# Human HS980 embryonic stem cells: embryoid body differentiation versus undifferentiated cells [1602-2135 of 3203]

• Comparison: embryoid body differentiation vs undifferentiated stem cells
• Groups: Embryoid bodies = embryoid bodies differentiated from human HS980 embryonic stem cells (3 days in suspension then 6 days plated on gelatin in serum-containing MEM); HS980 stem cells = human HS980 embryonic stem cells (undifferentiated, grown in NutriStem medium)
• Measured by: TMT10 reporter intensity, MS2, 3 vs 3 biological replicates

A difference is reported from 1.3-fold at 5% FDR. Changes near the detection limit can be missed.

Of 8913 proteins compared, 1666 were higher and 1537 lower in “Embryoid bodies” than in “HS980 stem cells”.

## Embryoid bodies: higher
Gene name,Protein id,Factor
MVB12A,Q96EY5,1.6x
SYNJ1,O43426,1.6x
CLIC4,Q9Y696,1.6x
MCOLN1,Q9GZU1,1.6x
TLE4,Q04727,1.6x
CES1,P23141,1.6x
PFKL,P17858,1.6x
MYO1D,O94832,1.6x
GPAM,Q9HCL2,1.6x
SLC38A9,Q8NBW4,1.6x
FRMD4A,Q9P2Q2,1.6x
ABHD11,Q8NFV4,1.6x
VPS54,Q9P1Q0,1.6x
RHOBTB3,O94955,1.6x
TRAF4,Q9BUZ4,1.6x
IGDCC3,Q8IVU1,1.6x
CDC42,P60953,1.6x
DAP,P51397,1.6x
AIF1L,Q9BQI0,1.6x
FCSK,Q8N0W3,1.6x
S100A16,Q96FQ6,1.6x
GRIP1,Q9Y3R0,1.6x
HAGH,Q16775,1.6x
CORO1C,Q9ULV4,1.6x
IL1RAP,Q9NPH3,1.6x
SUCLG2,Q96I99,1.6x
ATP6V1H,Q9UI12,1.6x
CTSA,P10619,1.6x
RAB22A,Q9UL26,1.6x
SELENOW,P63302,1.6x
PTPN18,Q99952,1.6x
DNAJB9,Q9UBS3,1.6x
RNH1,P13489,1.6x
USP40,Q9NVE5,1.6x
MYL12A/MYL12B,P19105,1.6x
PLPP6,Q8IY26,1.6x
SMTN,P53814,1.6x
DTX3L,Q8TDB6,1.6x
PBX2,P40425,1.6x
FAM114A1,Q8IWE2,1.6x
PITPNA,Q00169,1.6x
RAD23B,P54727,1.6x
ZNF521,Q96K83,1.6x
SLC35F6,Q8N357,1.6x
TDRP,Q86YL5,1.6x
DCN,P07585,1.6x
CCND3,P30281,1.6x
EFCAB14,O75071,1.6x
NAGK,Q9UJ70,1.6x
GALC,P54803,1.6x
TFRC,P02786,1.6x
NFKB1,P19838,1.6x
ACTN4,O43707,1.6x
C11orf54,Q9H0W9,1.6x
SYT7,O43581,1.6x
COL16A1,Q07092,1.6x
TAB3,Q8N5C8,1.6x
SOS1,Q07889,1.6x
PTPRA,P18433,1.6x
RAB32,Q13637,1.6x
USP25,Q9UHP3,1.6x
ZNF518B,Q9C0D4,1.6x
VPS36,Q86VN1,1.6x
CNRIP1,Q96F85,1.6x
UBE3B,Q7Z3V4,1.6x
LHPP,Q9H008,1.6x
PLEKHF2,Q9H8W4,1.6x
PLEKHF1,Q96S99,1.6x
ABCD1,P33897,1.6x
VPS13C,Q709C8,1.6x
HTRA1,Q92743,1.6x
CDV3,Q9UKY7,1.6x
MACROH2A1,O75367,1.6x
RDX,P35241,1.6x
TENM3,Q9P273,1.6x
MAP3K11,Q16584,1.6x
GMPR,P36959,1.6x
TBCEL,Q5QJ74,1.6x
IRAK4,Q9NWZ3,1.6x
GALE,Q14376,1.6x
VAMP3,Q15836,1.6x
COMMD2,Q86X83,1.6x
SLC35A1,P78382,1.6x
LNPEP,Q9UIQ6,1.6x
ZFYVE19,Q96K21,1.6x
GRHPR,Q9UBQ7,1.6x
CAPG,P40121,1.6x
CRIM1,Q9NZV1,1.6x
CDC42EP4,Q9H3Q1,1.6x
MID1,O15344,1.6x
ATG4A,Q8WYN0,1.6x
RAB11B,Q15907,1.6x
SNAP23,O00161,1.6x
SLC2A13,Q96QE2,1.6x
SELENOM,Q8WWX9,1.6x
PACSIN3,Q9UKS6,1.6x
DDHD2,O94830,1.6x
THBS4,P35443,1.6x
VAMP5,O95183,1.6x
CANT1,Q8WVQ1,1.6x
SULF1,Q8IWU6,1.6x
ACSL1,P33121,1.6x
ARHGEF17,Q96PE2,1.6x
PCTP,Q9UKL6,1.6x
EPS15,P42566,1.6x
MYL9,P24844,1.6x
VWA5A,O00534,1.6x
FYTTD1,Q96QD9,1.6x
CCDC50,Q8IVM0,1.6x
IQGAP1,P46940,1.6x
PRG4,Q92954,1.6x
CRTC3,Q6UUV7,1.6x
TRPM7,Q96QT4,1.6x
TJP3,O95049,1.6x
ZFP36L1,Q07352,1.6x
TANC1,Q9C0D5,1.6x
OSTF1,Q92882,1.6x
ANKRD40,Q6AI12,1.6x
CRABP2,P29373,1.6x
CTNNA2,P26232,1.6x
LLGL2,Q6P1M3,1.6x
SLC43A2,Q8N370,1.6x
TMED5,Q9Y3A6,1.6x
LMOD1,P29536,1.6x
NIBAN2,Q96TA1,1.6x
BCAP29,Q9UHQ4,1.6x
TMCO3,Q6UWJ1,1.6x
USP3,Q9Y6I4,1.6x
TECPR1,Q7Z6L1,1.6x
AKTIP,Q9H8T0,1.6x
EEIG2,Q5T8I3,1.6x
KCNK5,O95279,1.6x
NIPSNAP2,O75323,1.6x
NAGLU,P54802,1.6x
ASAP2,O43150,1.6x
TMEM132E,Q6IEE7,1.6x
TNFRSF1A,P19438,1.6x
ANKMY2,Q8IV38,1.6x
VPS26A,O75436,1.6x
BCL7A,Q4VC05,1.6x
MYL6,P60660,1.6x
SCYL2,Q6P3W7,1.6x
CA12,O43570,1.6x
B3GNT2,Q9NY97,1.6x
CORO1B,Q9BR76,1.6x
BCORL1,Q5H9F3,1.5x
SEPTIN6,Q14141,1.5x
UGT8,Q16880,1.5x
FHIP1B,Q8N612,1.5x
ARL8B,Q9NVJ2,1.5x
CALHM5,Q8N5C1,1.5x
RREB1,Q92766,1.5x
MMP14,P50281,1.5x
HEBP2,Q9Y5Z4,1.5x
EFHD2,Q96C19,1.5x
ZFYVE16,Q7Z3T8,1.5x
TMSB4X,P62328,1.5x
NCOA3,Q9Y6Q9,1.5x
UFL1,O94874,1.5x
NATD1,Q8N6N6,1.5x
ISL1/ISL2,P61371,1.5x
PPCS,Q9HAB8,1.5x
ERAP1,Q9NZ08,1.5x
HDAC8,A0A3B3ISS7,1.5x
PATJ,Q8NI35,1.5x
ANP32A,P39687,1.5x
NADSYN1,Q6IA69,1.5x
LAMTOR2,Q9Y2Q5,1.5x
PIK3R1,P27986,1.5x
CDK18,Q07002,1.5x
PPP1R21,Q6ZMI0,1.5x
HPCAL1/HPCA,P37235,1.5x
TMEM30A,Q9NV96,1.5x
CLTB,P09497,1.5x
RARRES2,Q99969,1.5x
BZW2,Q9Y6E2,1.5x
PRKCZ,Q05513,1.5x
DCBLD1,Q8N8Z6,1.5x
ARF5,P84085,1.5x
LGALSL,Q3ZCW2,1.5x
SARG,Q9BW04,1.5x
TMEM245,Q9H330,1.5x
PSME2,Q9UL46,1.5x
IFI35,P80217,1.5x
CTNND1,O60716,1.5x
PFKP,Q01813,1.5x
GNS,P15586,1.5x
SLC7A6,Q92536,1.5x
RUFY3,Q7L099,1.5x
VPS41,P49754,1.5x
TBC1D2,Q9BYX2,1.5x
CDK6,Q00534,1.5x
COG4,Q9H9E3,1.5x
VPS35,Q96QK1,1.5x
PDCD6IP,Q8WUM4,1.5x
OXSM,Q9NWU1,1.5x
LAMA1,P25391,1.5x
H6PD,O95479,1.5x
KANK1,Q14678,1.5x
PPP1R2/PPP1R2B,P41236,1.5x
MYO1C,O00159,1.5x
JUND,P17535,1.5x
ASTN2,O75129,1.5x
SMOC1,Q9H4F8,1.5x
PRRX1,P54821,1.5x
ABHD5,Q8WTS1,1.5x
RALBP1,Q15311,1.5x
NDRG2,Q9UN36,1.5x
ADK,P55263,1.5x
PRKCH,P24723,1.5x
OBSL1,O75147,1.5x
CCM2,Q9BSQ5,1.5x
MED13L,Q71F56,1.5x
ZHX2,Q9Y6X8,1.5x
PKDCC,Q504Y2,1.5x
TPM1,Q6ZN40,1.5x
PPA2,Q9H2U2,1.5x
DPYD,Q12882,1.5x
S100A6,P06703,1.5x
RASA1,P20936,1.5x
MERTK,Q12866,1.5x
TWF1,Q12792,1.5x
KRIT1,O00522,1.5x
CPS1,P31327,1.5x
TATDN3,Q17R31,1.5x
SPG21,Q9NZD8,1.5x
EPHA4,P54764,1.5x
WFDC2,Q14508,1.5x
FHOD3,Q2V2M9,1.5x
PPT1,P50897,1.5x
ZNF148,Q9UQR1,1.5x
KIF26B,Q2KJY2,1.5x
ATG4C,Q96DT6,1.5x
LACTB,P83111,1.5x
TIAM1,Q13009,1.5x
NUBPL,Q8TB37,1.5x
DIP2B,Q9P265,1.5x
CRELD1,Q96HD1,1.5x
GALNT6,Q8NCL4,1.5x
LGALS8,O00214,1.5x
PIEZO1,Q92508,1.5x
IGF2BP2,Q9Y6M1,1.5x
ALDH7A1,P49419,1.5x
DCAF5,Q96JK2,1.5x
RAI1,Q7Z5J4,1.5x
RAP1B/RAP1BL,P61224,1.5x
CYGB,Q8WWM9,1.5x
TSC22D4,Q9Y3Q8,1.5x
MECR,Q9BV79,1.5x
RAD23A,P54725,1.5x
AKT1,P31749,1.5x
DSTN,P60981,1.5x
IL6ST,P40189,1.5x
COMMD4,Q9H0A8,1.5x
ITGA2,P17301,1.5x
SPRYD7,Q5W111,1.5x
RGL2,O15211,1.5x
SDC1,P18827,1.5x
CLEC11A,Q9Y240,1.5x
CREG1,O75629,1.5x
CDK5RAP3,Q96JB5,1.5x
FUCA1,P04066,1.5x
LMBRD2,Q68DH5,1.5x
COMMD3-BMI1,R4GMX3,1.5x
CUL5,Q93034,1.5x
ACTR1B,P42025,1.5x
TENT5B,Q96A09,1.5x

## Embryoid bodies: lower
Gene,Accession,Factor
DNALI1,O14645,1.5x
FANCD2,Q9BXW9,1.5x
GNL3,Q9BVP2,1.5x
SAAL1,Q96ER3,1.5x
NOVA1,P51513,1.5x
PDCL3,Q9H2J4,1.5x
SYNM,O15061,1.5x
RPGR,Q92834,1.5x
CORO1A,P31146,1.5x
KLHL25,Q9H0H3,1.5x
TAF3,Q5VWG9,1.5x
IQSEC2,Q5JU85,1.5x
RASA3,Q14644,1.5x
SCML2,Q9UQR0,1.5x
WDR43,Q15061,1.5x
WDR35,Q9P2L0,1.5x
TYMS,P04818,1.5x
POLE3,Q9NRF9,1.5x
KCT2,Q8NC54,1.5x
WNK2,Q9Y3S1,1.5x
MAZ,P56270,1.5x
UTP15,Q8TED0,1.5x
RPF1,Q9H9Y2,1.5x
MCM4,P33991,1.5x
DZIP3,Q86Y13,1.5x
RCC2,Q9P258,1.5x
SREBF2,Q12772,1.5x
ZMAT4,Q9H898,1.5x
GSDMA,Q96QA5,1.5x
MNAT1,P51948,1.5x
MBTD1,Q05BQ5,1.5x
NCAPD3,P42695,1.4x
RNF167,Q9H6Y7,1.4x
NOSIP,A0A075B6F9,1.4x
TSC22D3,Q99576,1.4x
ANAPC7,Q9UJX3,1.4x
HSPA8,P11142,1.4x
BOD1,Q96IK1,1.4x
PRIM2,P49643,1.4x
CRY1,Q16526,1.4x
QSOX2,Q6ZRP7,1.4x
HSCB,Q8IWL3,1.4x
BRCA1,P38398,1.4x
PUS7,Q96PZ0,1.4x
ARAP1,Q96P48,1.4x
C19orf53,Q9UNZ5,1.4x
TOMM22,Q9NS69,1.4x
COQ4,Q9Y3A0,1.4x
KIFBP,Q96EK5,1.4x
PRIM1,P49642,1.4x
GTPBP4,Q9BZE4,1.4x
DCX,O43602,1.4x
HSP90AB1,P08238,1.4x
TRIM71,Q2Q1W2,1.4x
MAN1C1,Q9NR34,1.4x
PALS2,Q9NZW5,1.4x
OSBPL10,Q9BXB5,1.4x
TMEM223,A0PJW6,1.4x
GTF2I,P78347,1.4x
CCDC137,Q6PK04,1.4x
NUFIP2,Q7Z417,1.4x
SV2A,Q7L0J3,1.4x
ELAVL2/ELAVL4,Q12926,1.4x
RPAP3,Q9H6T3,1.4x
AAMP,Q13685,1.4x
BLM,P54132,1.4x
NSD1,Q96L73,1.4x
TANGO6,Q9C0B7,1.4x
FOXO4,P98177,1.4x
ZC3H15,Q8WU90,1.4x
SMC4,Q9NTJ3,1.4x
NOCT,Q9UK39,1.4x
SEPHS1,P49903,1.4x
TUBB4A,P04350,1.4x
ESPL1,Q14674,1.4x
OBI1,Q5W0B1,1.4x
NUMBL,Q9Y6R0,1.4x
MTO1,Q9Y2Z2,1.4x
MRPL14,Q6P1L8,1.4x
DGKE,P52429,1.4x
LIN28A,Q9H9Z2,1.4x
RPLP1,P05386,1.4x
FAU,P62861,1.4x
SLC39A1,Q9NY26,1.4x
CAPRIN1,Q14444,1.4x
POMP,Q9Y244,1.4x
QRSL1,Q9H0R6,1.4x
SLCO4C1,Q6ZQN7,1.4x
PARPBP,Q9NWS1,1.4x
DRG1,Q9Y295,1.4x
DNAJA3,Q96EY1,1.4x
POLA1,P09884,1.4x
BRSK2,Q8IWQ3,1.4x
RPS7,P62081,1.4x
CENPU,Q71F23,1.4x
BRD2,P25440,1.4x
MVD,P53602,1.4x
MARCHF7,Q9H992,1.4x
MGARP,Q8TDB4,1.4x
SULT1A1,P50225,1.4x
TDRKH,Q9Y2W6,1.4x
KLHDC7A,Q5VTJ3,1.4x
DEPDC7,Q96QD5,1.4x
CCDC180,Q9P1Z9,1.4x
SMARCAD1,Q9H4L7,1.4x
SP4,Q02446,1.4x
EXTL3,O43909,1.4x
TRIM37,O94972,1.4x
KNL1,Q8NG31,1.4x
ISG20L2,Q9H9L3,1.4x
FAM136A,Q96C01,1.4x
TYRO3,Q06418,1.4x
LSM12,Q3MHD2,1.4x
PFAS,O15067,1.4x
BLVRA,P53004,1.4x
AIMP2,Q13155,1.4x
NACC1,Q96RE7,1.4x
TRPC4AP,Q8TEL6,1.4x
CEP131,Q9UPN4,1.4x
TXNDC15,Q96J42,1.4x
MTMR2,Q13614,1.4x
CSRP2,Q16527,1.4x
FAN1,Q9Y2M0,1.4x
NOPCHAP1,Q8N5I9,1.4x
UNC119,Q13432,1.4x
SFR1,Q86XK3,1.4x
SPART,Q8N0X7,1.4x
LRRC8E,Q6NSJ5,1.4x
UBAP2,Q5T6F2,1.4x
DPH5,Q9H2P9,1.4x
RANGAP1,P46060,1.4x
PYCR1,P32322,1.4x
ELP2,Q6IA86,1.4x
DNAJA1,P31689,1.4x
MARS2,Q96GW9,1.4x
ZNF738,Q8NE65,1.4x
SMC2,O95347,1.4x
NUDT3,O95989,1.4x
CCDC9B,Q6ZUT6,1.4x
ALMS1,Q8TCU4,1.4x
OCIAD1,Q9NX40,1.4x
SLC27A2,O14975,1.4x
MTA3,Q9BTC8,1.4x
DHX37,Q8IY37,1.4x
PQBP1,O60828,1.4x
ERG28,Q9UKR5,1.4x
PAK1IP1,Q9NWT1,1.4x
DIMT1,Q9UNQ2,1.4x
TRIM27,P14373,1.4x
FAM111A,Q96PZ2,1.4x
SAP30,O75446,1.4x
PUM3,Q15397,1.4x
BICC1,Q9H694,1.4x
UTP4,Q969X6,1.4x
CDK5RAP1,Q96SZ6,1.4x
WDR75,Q8IWA0,1.4x
ATP5MK,Q96IX5,1.4x
ZFP82,Q8N141,1.4x
TOMM20,Q15388,1.4x
TTF1,Q15361,1.4x
ARFGEF3,Q5TH69,1.4x
RASGRF2,O14827,1.4x
NGRN,Q9NPE2,1.4x
STRAP,Q9Y3F4,1.4x
HACD1,B0YJ81,1.4x
DHPS,P49366,1.4x
PTCD2,Q8WV60,1.4x
DCAF13,Q9NV06,1.4x
NT5DC1,Q5TFE4,1.4x
SRM,P19623,1.4x
ID3,Q02535,1.4x
FGFR1OP2,Q9NVK5,1.4x
HPDL,Q96IR7,1.4x
EMG1,Q92979,1.4x
TUBB3,Q13509,1.4x
CDC26,Q8NHZ8,1.4x
CKS1B,P61024,1.4x
PLEKHA5,Q9HAU0,1.4x
ARHGAP23,Q9P227,1.4x
ANKRD10,Q9NXR5,1.4x
GPC3,P51654,1.4x
ALDH2,P05091,1.4x
MRGPRF,Q96AM1,1.4x
C12orf57,Q99622,1.4x
CKB,P12277,1.4x
CTNNAL1,Q9UBT7,1.4x
GTPBP10,A4D1E9,1.4x
CDCA5,Q96FF9,1.4x
PMS1,P54277,1.4x
SAFB2,Q14151,1.4x
RPS6KA6,Q9UK32,1.4x
G3BP1,Q13283,1.4x
UNC5B,Q8IZJ1,1.4x
AEBP2,Q6ZN18,1.4x
ZNF462,Q96JM2,1.4x
PIH1D1,Q9NWS0,1.4x
FOXO1,Q12778,1.4x
P3H1,Q32P28,1.4x
TNRC6A,Q8NDV7,1.4x
DPYSL3,Q14195,1.4x
EPHA1,P21709,1.4x
CLUH,O75153,1.4x
NPAT,Q14207,1.4x
PFDN1,O60925,1.4x
FAM193B,Q96PV7,1.4x
EMD,P50402,1.4x
KIF22,Q14807,1.4x
FKBP4,Q02790,1.4x
ACAT2,Q9BWD1,1.4x
RPL28,P46779,1.4x
NCAPG,Q9BPX3,1.4x
SLFN13,Q68D06,1.4x
DOK1,Q99704,1.4x
POLR3B,Q9NW08,1.4x
GGT7,Q9UJ14,1.4x
PPIF,P30405,1.4x
PGRMC1,O00264,1.4x
PACRGL,Q8N7B6,1.4x
TMEM131L,A2VDJ0,1.4x
FGD4,Q96M96,1.4x
DTD1,Q8TEA8,1.4x
WDR25,Q64LD2,1.4x
VCL,P18206,1.4x
TOMM6,Q96B49,1.4x
ZNF593,O00488,1.4x
SRPX,P78539,1.4x
PHIP,Q8WWQ0,1.4x
PLCH1,Q4KWH8,1.4x
ID4,P47928,1.4x
SECISBP2,Q96T21,1.4x
PNMA8B,Q9ULN7,1.4x
GEMIN8,Q9NWZ8,1.4x
HEATR6,Q6AI08,1.4x
RPL15,P61313,1.4x
ANKRD13C,Q8N6S4,1.4x
CAMSAP1,Q5T5Y3,1.4x
ELP6,Q0PNE2,1.4x
RPL4,P36578,1.4x
MSH2,P43246,1.4x
YME1L1,Q96TA2,1.4x
TMEM33,P57088,1.4x
TRDMT1,O14717,1.4x
SMYD5,Q6GMV2,1.4x
GULP1,Q9UBP9,1.4x
GINS4,Q9BRT9,1.4x
PRORP,O15091,1.4x
GRWD1,Q9BQ67,1.4x
DMXL1,Q9Y485,1.4x
PCNA,P12004,1.4x
TIMM23/TIMM23B,O14925,1.4x
RRS1,Q15050,1.4x
NRDC,O43847,1.4x
PMPCB,O75439,1.4x
SLC7A1,P30825,1.4x
ABCE1,P61221,1.4x
ALKBH1,Q13686,1.4x
PRTFDC1,Q9NRG1,1.4x
TRIM24,O15164,1.4x
ADSS2,P30520,1.4x
MRPL49,Q13405,1.4x
EZH2,Q15910,1.4x
KLC3,Q6P597,1.4x
RPS6,P62753,1.4x
TIMM9,Q9Y5J7,1.4x
CAD,P27708,1.4x
RPS11,P62280,1.4x
GOT2,P00505,1.4x